Sugar phosphates and glycolytic intermediates in Saccharomyces cerevisiae grown slowly in a chemostat

Baker's yeast was grown in a chemostat, a continuous culture in which the dilution rate sets a fixed specific growth rate, here a slow one. Cells were quenched in cold methanol, extracted in boiling ethanol and spiked with a 13C-labelled yeast extract so that phosphorylated intermediates of glycolysis and the pentose phosphate pathway could be quantified in absolute terms. These metabolites set the substrate and allosteric-effector levels that help control glycolytic flux.

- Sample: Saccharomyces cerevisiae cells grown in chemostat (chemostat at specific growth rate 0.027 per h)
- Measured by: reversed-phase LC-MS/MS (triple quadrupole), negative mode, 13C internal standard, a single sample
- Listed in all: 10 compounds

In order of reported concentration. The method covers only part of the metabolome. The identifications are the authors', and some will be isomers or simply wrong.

- Phosphoenolpyruvic acid
- 3-Phosphoglyceric acid
- Glucose 6-phosphate
- Fructose 6-phosphate
- 6-Phosphogluconic acid
- Fructose 1,6-bisphosphate
- Ribose 5-phosphate
- Sedoheptulose 7-phosphate
- Glyceraldehyde 3-phosphate
- Erythrose 4-phosphate

Phosphoenolpyruvate and 3-phosphoglycerate lead the panel, while fructose 1,6-bisphosphate is far lower. That fits slow growth: fructose 1,6-bisphosphate tracks glycolytic flux in yeast and is kept low when flux is low. Ribose 5-phosphate and sedoheptulose 7-phosphate are among the least abundant, and glyceraldehyde 3-phosphate and erythrose 4-phosphate are the lowest.